# Glycine max LOC100803679 – Uncharacterized protein

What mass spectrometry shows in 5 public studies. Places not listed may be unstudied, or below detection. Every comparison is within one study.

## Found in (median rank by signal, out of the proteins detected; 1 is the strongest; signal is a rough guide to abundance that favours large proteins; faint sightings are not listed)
  leaf: no. 800 of 4500 (2 studies, 700 to 900)
  root: no. 1800 of 5500 (1 study)
  seed: no. 1800 of 3500 (1 study)
  alternative protein food: no. 2700 of 4300 (1 study)